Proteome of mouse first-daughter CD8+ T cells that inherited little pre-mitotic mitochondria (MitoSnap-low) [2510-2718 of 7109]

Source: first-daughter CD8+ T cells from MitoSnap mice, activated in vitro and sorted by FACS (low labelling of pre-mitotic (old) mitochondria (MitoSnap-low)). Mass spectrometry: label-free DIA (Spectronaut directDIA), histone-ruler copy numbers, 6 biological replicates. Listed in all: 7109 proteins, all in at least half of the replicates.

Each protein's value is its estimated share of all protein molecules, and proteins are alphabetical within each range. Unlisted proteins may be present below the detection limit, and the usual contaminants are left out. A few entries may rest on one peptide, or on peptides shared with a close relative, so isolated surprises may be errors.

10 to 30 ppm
Acy1
Add1
Add3
Adprs
Ak4
Akr1c13
Akt2
Aldh7a1
Anxa3
As3mt
Atp13a1
Atp6v1d
Atp6v1h
Aven
Bag5
Batf3
Bcl7b
Bles03
Bpnt1
Brcc3
Ccnh
Cd44
Cdkn2aipnl
Cenpv
Cept1
Chmp1b1
Chmp2a
Churc1
Ciao2b
Cmc1
Cmtr1
Copg2
Cpox
Cpsf7
Csnk1d
Ctla2a
Cwc27
Cyfip2
Dap3
Ddx49
Ddx54
Dnaja3
Dock10
Dok1
Dynlt1
Efl1
Ehd4
Eif4ebp2
Eif4g3
Emc4
Epb41
Eps15l1
Erg28
Etfdh
Fam241a
Fhl3
Fli1
Fnta
Gale
Gcat
Ggact
Glmn
Gphn
Grap
Gvin1
Gyg1
H1-0
Haus4
Hmgcl
Hsdl2
Htra2
Ifng
Inpp5b
Ints3
Ints9
Ipo11
Jmjd6
Kif22
Kin
Ktn1
Lage3
Lin7c
Lnpk
Lrch4
Lsg1
Lss
Ly6a
Lztr1
Mad1l1
Mafk
Magt1
Map2k2
Mapre3
Mboat7
Micos13
Mob4
Mov10
Mpc2
Mpst
Mrpl20
Mrpl34
Mrpl43
Mrps11
Mrps15
Mrps18c
Mrps28
Mrps30
Mrps31
Mrps5
Msra
Mtarc2
Mtatp8
Mvp
Myd88
Nabp1
Nanp
Naxe
Ncf1
Nck1
Ndc1
Nelfe
Nrm
Ntan1
Nudt3
Nudt9
Nusap1
Nxt1
Oga
Ovca2
P4ha1
Parn
Pex19
Picalm
Polr1a
Polr1b
Polr1h
Polr2l
Ppp1r12a
Ppp2r5a
Ppp2r5c
Ppp4r3a
Prkaa1
Prkab1
Prmt7
Prpf38b
Psme3ip1
Ptcd3
Pus10
Q3U6N9 (UPF0488 protein C8orf33 homolog)
Qtrt1
Rab6b
Rars2
Rbm15
Rbm19
Rbm4b
Rhot2
Rnaset2a/Rnaset2b
Rnf126
Rnf2
Rpp25l
Rps6ka1
Rraga
Rrp8
Rsl24d1
Rtn4
Sdhc
Sdhd
Sec11c
Sema4d
Serping1
Sigirr
Slc25a20
Slc2a3
Slc7a6
Slk
Smn1
Snf8
Spryd4
Stat6
Stk39
Strbp
Suv39h1
Swi5
Tfb1m
Thoc2
Tigar
Timm10b
Timm17a
Timm17b
Tmem165
Tmem214
Tmx2
Tnfaip8
Tnfrsf9
Traf1
Trappc4
Trip12
Tsg101
Ubfd1
Ubqln2
Ubr7
Ubxn4
Unc13d
Usp10
Utp23
Wrnip1
Zbp1
Znf706
Zw10